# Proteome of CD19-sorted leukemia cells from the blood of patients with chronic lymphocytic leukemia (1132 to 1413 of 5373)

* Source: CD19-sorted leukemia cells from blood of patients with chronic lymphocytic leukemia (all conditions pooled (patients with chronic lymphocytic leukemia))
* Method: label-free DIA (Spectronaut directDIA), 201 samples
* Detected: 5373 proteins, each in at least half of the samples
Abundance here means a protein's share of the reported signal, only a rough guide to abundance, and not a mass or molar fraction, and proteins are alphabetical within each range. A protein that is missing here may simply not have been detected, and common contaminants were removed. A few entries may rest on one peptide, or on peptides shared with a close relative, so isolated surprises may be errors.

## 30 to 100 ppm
* ABI1 – Abl interactor 1
* ACADSB – Short/branched chain specific acyl-CoA dehydrogenase, mitochondrial
* ACOT9 – Acyl-coenzyme A thioesterase 9, mitochondrial
* ACTG1 – Actin, cytoplasmic 2
* AFG3L2 – Mitochondrial inner membrane m-AAA protease component AFG3L2
* AIMP1 – Aminoacyl tRNA synthase complex-interacting multifunctional protein 1
* AKAP11 – A-kinase anchor protein 11
* ALDH16A1 – Aldehyde dehydrogenase family 16 member A1
* ALDOC – Fructose-bisphosphate aldolase C
* APOL1 – Apolipoprotein L1
* ARGLU1 – Arginine and glutamate-rich protein 1
* ATP1B3 – Sodium/potassium-transporting ATPase subunit beta-3
* ATP2A2 – Sarcoplasmic/endoplasmic reticulum calcium ATPase 2
* ATP5MPL – ATP synthase membrane subunit 6.8PL
* ATP6V0D1 – V-type proton ATPase subunit d 1
* ATP6V1A – V-type proton ATPase catalytic subunit A
* ATP6V1B2 – V-type proton ATPase subunit B, brain isoform
* ATP6V1G1 – V-type proton ATPase subunit G 1
* AZU1 – Azurocidin
* BABAM1 – BRISC and BRCA1-A complex member 1
* BASP1 – Brain acid soluble protein 1
* BAZ1B – Tyrosine-protein kinase BAZ1B
* BCL2L13 – Bcl-2-like protein 13
* BROX – BRO1 domain-containing protein BROX
* BTK – Tyrosine-protein kinase BTK
* CARS – cysteinyl-tRNA synthetase
* CAST – Calpastatin
* CBFB – Core-binding factor subunit beta
* CBX5 – Chromobox protein homolog 5
* CCAR1 – Cell division cycle and apoptosis regulator protein 1
* CENPF – Centromere protein F
* CFAP69 – Cilia- and flagella-associated protein 69
* CGGBP1 – CGG triplet repeat-binding protein 1
* CHD4 – Chromodomain-helicase-DNA-binding protein 4
* CHMP4B – Charged multivesicular body protein 4b
* CISD1 – CDGSH iron-sulfur domain-containing protein 1
* CLINT1 – Clathrin interactor 1
* CNP – 2',3'-cyclic-nucleotide 3'-phosphodiesterase
* COPS3 – COP9 signalosome complex subunit 3
* COPS4 – COP9 signalosome complex subunit 4
* COPZ1 – Coatomer subunit zeta-1
* CORO1B – Coronin-1B
* COX20 – Cytochrome c oxidase assembly protein COX20, mitochondrial
* CPT1A – Carnitine O-palmitoyltransferase 1, liver isoform
* CRKL – Crk-like protein
* CRLF3 – Cytokine receptor-like factor 3
* CSE1L – Exportin-2
* CSNK2A1 – Casein kinase II subunit alpha
* CTSS – Cathepsin S
* CYBA – Cytochrome b-245 light chain
* CYBC1 – Cytochrome b-245 chaperone 1
* CYFIP2 – Cytoplasmic FMR1-interacting protein 2
* CZIB – CXXC motif containing zinc binding protein
* DCAKD – Dephospho-CoA kinase domain-containing protein
* DDI2 – Protein DDI1 homolog 2
* DDX24 – ATP-dependent RNA helicase DDX24
* DDX3X – ATP-dependent RNA helicase DDX3X
* DDX42 – ATP-dependent RNA helicase DDX42
* DDX46 – Probable ATP-dependent RNA helicase DDX46
* DHRS4 – Dehydrogenase/reductase SDR family member 4
* DOCK2 – Dedicator of cytokinesis protein 2
* DOCK8 – Dedicator of cytokinesis protein 8
* DPP3 – Dipeptidyl peptidase 3
* DPYSL2 – Dihydropyrimidinase-related protein 2
* DSN1 – Kinetochore-associated protein DSN1 homolog
* DSP – Desmoplakin
* DYNC1LI1 – Cytoplasmic dynein 1 light intermediate chain 1
* EBNA1BP2 – Probable rRNA-processing protein EBP2
* EIF2S2 – Eukaryotic translation initiation factor 2 subunit 2
* EIF3J – Eukaryotic translation initiation factor 3 subunit J
* EIF4A1 – Eukaryotic initiation factor 4A-I
* EIF4B – Eukaryotic translation initiation factor 4B
* EIF5B – Eukaryotic translation initiation factor 5B
* EIF6 – Eukaryotic translation initiation factor 6
* ELF1 – ETS-related transcription factor Elf-1
* ELMO1 – Engulfment and cell motility protein 1
* ELOB – Elongin-B
* EMG1 – Ribosomal RNA small subunit methyltransferase NEP1
* EML4 – Echinoderm microtubule-associated protein-like 4
* ENOPH1 – Enolase-phosphatase E1
* EPB41 – Protein 4.1
* EPS15L1 – Epidermal growth factor receptor substrate 15-like 1
* ETF1 – Eukaryotic peptide chain release factor subunit 1
* FABP5 – Fatty acid-binding protein 5
* FAHD1 – Oxaloacetate tautomerase FAHD1, mitochondrial
* FAM162A – Protein FAM162A
* FAM3C – Protein FAM3C
* FDPS – Farnesyl pyrophosphate synthase
* FEN1 – Flap endonuclease 1
* FGB – Fibrinogen beta chain
* FKBP4 – Peptidyl-prolyl cis-trans isomerase FKBP4
* FKBP5 – Peptidyl-prolyl cis-trans isomerase FKBP5
* FRG1 – Protein FRG1
* G3BP1 – Ras GTPase-activating protein-binding protein 1
* GABPA – GA-binding protein alpha chain
* GBP2 – Guanylate-binding protein 2
* GCDH – Glutaryl-CoA dehydrogenase, mitochondrial
* GLRX3 – Glutaredoxin-3
* GNAS – complex locus
* GNG7 – Guanine nucleotide-binding protein G(I)/G(S)/G(O) subunit gamma-7
* GORASP2 – Golgi reassembly-stacking protein 2
* GPD2 – Glycerol-3-phosphate dehydrogenase, mitochondrial
* GPSM3 – G-protein-signaling modulator 3
* GSTZ1 – Maleylacetoacetate isomerase
* GTPBP4 – GTP-binding protein 4
* GYG1 – Glycogenin-1
* H1F0 – H1 histone family member 0
* HARS – histidyl-tRNA synthetase
* HBB – Hemoglobin subunit beta
* HDAC1 – Histone deacetylase 1
* HDGFL2 – Hepatoma-derived growth factor-related protein 2
* HMOX1 – Heme oxygenase 1
* HMOX2 – Heme oxygenase 2
* HSDL2 – Hydroxysteroid dehydrogenase-like protein 2
* HSPH1 – Heat shock protein 105 kDa
* HTRA2 – Serine protease HTRA2, mitochondrial
* HYOU1 – Hypoxia up-regulated protein 1
* IDH1 – Isocitrate dehydrogenase [NADP] cytoplasmic
* IKZF1 – DNA-binding protein Ikaros
* IPO5 – Importin-5
* IRF8 – Interferon regulatory factor 8
* ITPA – Inosine triphosphate pyrophosphatase
* JAGN1 – Protein jagunal homolog 1
* LAMTOR1 – Ragulator complex protein LAMTOR1
* LAMTOR3 – Ragulator complex protein LAMTOR3
* LAP3 – Cytosol aminopeptidase
* LARS – leucyl-tRNA synthetase
* LETM1 – Mitochondrial proton/calcium exchanger protein
* LHPP – Phospholysine phosphohistidine inorganic pyrophosphate phosphatase
* LMAN1 – Protein ERGIC-53
* LNPEP – Leucyl-cystinyl aminopeptidase
* LPXN – Leupaxin
* LRRC47 – Leucine-rich repeat-containing protein 47
* LRRC59 – Leucine-rich repeat-containing protein 59
* LTF – Lactotransferrin
* LYPLA2 – Acyl-protein thioesterase 2
* M6PR – Cation-dependent mannose-6-phosphate receptor
* MARS – methionyl-tRNA synthetase
* MCM5 – DNA replication licensing factor MCM5
* MCTS1 – Malignant T-cell-amplified sequence 1
* MDN1 – Midasin
* MESD – LRP chaperone MESD
* METRNL – Meteorin-like protein
* MOB3A – MOB kinase activator 3A
* MPDU1 – Mannose-P-dolichol utilization defect 1 protein
* MPG – DNA-3-methyladenine glycosylase
* MRPS36 – mitochondrial ribosomal protein S36
* MT-CO1 – Cytochrome c oxidase subunit 1
* MTCH1 – Mitochondrial carrier homolog 1
* MTREX – Exosome RNA helicase MTR4
* NAMPT – Nicotinamide phosphoribosyltransferase
* NAT10 – RNA cytidine acetyltransferase
* NCBP1 – Nuclear cap-binding protein subunit 1
* NCBP2 – Nuclear cap-binding protein subunit 2
* NCKAP1L – Nck-associated protein 1-like
* NDUFA12 – NADH dehydrogenase [ubiquinone] 1 alpha subcomplex subunit 12
* NDUFA6 – NADH dehydrogenase [ubiquinone] 1 alpha subcomplex subunit 6
* NDUFA8 – NADH dehydrogenase [ubiquinone] 1 alpha subcomplex subunit 8
* NDUFAF2 – NADH dehydrogenase [ubiquinone] 1 alpha subcomplex assembly factor 2
* NDUFS4 – NADH dehydrogenase [ubiquinone] iron-sulfur protein 4, mitochondrial
* NDUFS5 – NADH dehydrogenase [ubiquinone] iron-sulfur protein 5
* NDUFV1 – NADH dehydrogenase [ubiquinone] flavoprotein 1, mitochondrial
* NEK9 – Serine/threonine-protein kinase Nek9
* NFYC – Nuclear transcription factor Y subunit gamma
* NMT1 – Glycylpeptide N-tetradecanoyltransferase 1
* NOLC1 – Nucleolar and coiled-body phosphoprotein 1
* NOP10 – H/ACA ribonucleoprotein complex subunit 3
* NOP2 – 28S rRNA (cytosine(4447)-C(5))-methyltransferase
* NSUN2 – RNA cytosine C(5)-methyltransferase NSUN2
* NUDC – Nuclear migration protein nudC
* NUP107 – Nuclear pore complex protein Nup107
* NUP155 – Nuclear pore complex protein Nup155
* OSGEP – tRNA N6-adenosine threonylcarbamoyltransferase
* OXSR1 – Serine/threonine-protein kinase OSR1
* PABPC1 – Polyadenylate-binding protein 1
* PALM2-AKAP2 – fusion
* PAX5 – Paired box protein Pax-5
* PDPR – Pyruvate dehydrogenase phosphatase regulatory subunit, mitochondrial
* PEF1 – Peflin
* PGRMC2 – Membrane-associated progesterone receptor component 2
* PIN4 – Peptidyl-prolyl cis-trans isomerase NIMA-interacting 4
* PITHD1 – PITH domain-containing protein 1
* PLEK – Pleckstrin
* POLR2B – DNA-directed RNA polymerase II subunit RPB2
* POLR2E – DNA-directed RNA polymerases I, II, and III subunit RPABC1
* POU2AF1 – POU domain class 2-associating factor 1
* PPA1 – Inorganic pyrophosphatase
* PPIF – Peptidyl-prolyl cis-trans isomerase F, mitochondrial
* PPP1CB – Serine/threonine-protein phosphatase PP1-beta catalytic subunit
* PPP1R12A – Protein phosphatase 1 regulatory subunit 12A
* PPP1R7 – Protein phosphatase 1 regulatory subunit 7
* PPP1R8 – Nuclear inhibitor of protein phosphatase 1
* PPP3R1 – Calcineurin subunit B type 1
* PPP6R1 – Serine/threonine-protein phosphatase 6 regulatory subunit 1
* PRKAR2A – cAMP-dependent protein kinase type II-alpha regulatory subunit
* PRMT5 – Protein arginine N-methyltransferase 5
* PRPF3 – U4/U6 small nuclear ribonucleoprotein Prp3
* PRPF4 – U4/U6 small nuclear ribonucleoprotein Prp4
* PRPF40A – Pre-mRNA-processing factor 40 homolog A
* PRPF6 – Pre-mRNA-processing factor 6
* PRPS2 – Ribose-phosphate pyrophosphokinase 2
* PSAP – Prosaposin
* PSMD14 – 26S proteasome non-ATPase regulatory subunit 14
* PTBP3 – Polypyrimidine tract-binding protein 3
* PTGES2 – Prostaglandin E synthase 2
* PTPA – Serine/threonine-protein phosphatase 2A activator
* PURA – Transcriptional activator protein Pur-alpha
* RABL3 – Rab-like protein 3
* RANGAP1 – Ran GTPase-activating protein 1
* RARS – arginyl-tRNA synthetase
* RBM12 – RNA-binding protein 12
* RBX1 – E3 ubiquitin-protein ligase RBX1
* RDH14 – Retinol dehydrogenase 14
* RNF25 – E3 ubiquitin-protein ligase RNF25
* RPS29 – Small ribosomal subunit protein uS14
* RPS6KA3 – Ribosomal protein S6 kinase alpha-3
* RTTN – Rotatin
* SACM1L – Phosphatidylinositol-3-phosphatase SAC1
* SAMHD1 – Deoxynucleoside triphosphate triphosphohydrolase SAMHD1
* SARS – seryl-tRNA synthetase
* SARS2 – Serine--tRNA ligase, mitochondrial
* SART1 – U4/U6.U5 tri-snRNP-associated protein 1
* SASH3 – SAM and SH3 domain-containing protein 3
* SCAMP2 – Secretory carrier-associated membrane protein 2
* SCAMP3 – Secretory carrier-associated membrane protein 3
* SCFD1 – Sec1 family domain-containing protein 1
* SCRN1 – Secernin-1
* SEC13 – Protein SEC13 homolog
* SEC16B – Protein transport protein Sec16B
* SEC31A – Protein transport protein Sec31A
* SEC61A1 – Protein transport protein Sec61 subunit alpha isoform 1
* SEPHS1 – Selenide, water dikinase 1
* SF3A2 – Splicing factor 3A subunit 2
* SF3B4 – Splicing factor 3B subunit 4
* SH3KBP1 – SH3 domain-containing kinase-binding protein 1
* SIN3A – Paired amphipathic helix protein Sin3a
* SLIRP – SRA stem-loop-interacting RNA-binding protein, mitochondrial
* SLTM – SAFB-like transcription modulator
* SMARCC2 – SWI/SNF complex subunit SMARCC2
* SNX3 – Sorting nexin-3
* SNX9 – Sorting nexin-9
* SON – Protein SON
* SP100 – Nuclear autoantigen Sp-100
* SRPRB – Signal recognition particle receptor subunit beta
* SRSF4 – Serine/arginine-rich splicing factor 4
* STIM1 – Stromal interaction molecule 1
* SUMF2 – Inactive C-alpha-formylglycine-generating enzyme 2
* SUN2 – SUN domain-containing protein 2
* TARS – threonyl-tRNA synthetase
* TATDN2 – 3'-5' RNA nuclease TATDN2
* TBC1D10C – Carabin
* TBCK – TBC domain-containing protein kinase-like protein
* TECR – Very-long-chain enoyl-CoA reductase
* TERF2IP – Telomeric repeat-binding factor 2-interacting protein 1
* TFG – Protein TFG
* TIMELESS – Protein timeless homolog
* TMED2 – Transmembrane emp24 domain-containing protein 2
* TMEM19 – Transmembrane protein 19
* TMEM33 – Transmembrane protein 33
* TMX3 – Protein disulfide-isomerase TMX3
* TNFAIP8 – Tumor necrosis factor alpha-induced protein 8
* TNPO1 – Transportin-1
* TOMM70 – Mitochondrial import receptor subunit TOM70
* TPR – Nucleoprotein TPR
* TSTA3 – tissue specific transplantation antigen P35B
* UBE2M – NEDD8-conjugating enzyme Ubc12
* UFM1 – Ubiquitin-fold modifier 1
* UQCR10 – Cytochrome b-c1 complex subunit 9
* VASP – Vasodilator-stimulated phosphoprotein
* VCL – Vinculin
* VMA21 – Vacuolar ATPase assembly integral membrane protein VMA21
* VPS13C – Intermembrane lipid transfer protein VPS13C
* VPS26A – Vacuolar protein sorting-associated protein 26A
* VTA1 – Vacuolar protein sorting-associated protein VTA1 homolog
* WDR33 – pre-mRNA 3' end processing protein WDR33
* WDR5 – WD repeat-containing protein 5
* WDR55 – WD repeat-containing protein 55
* WDR82 – WD repeat-containing protein 82
* YBX3 – Y-box-binding protein 3
* YKT6 – Synaptobrevin homolog YKT6
* ZC3HAV1 – Zinc finger CCCH-type antiviral protein 1
* ZNF512 – Zinc finger protein 512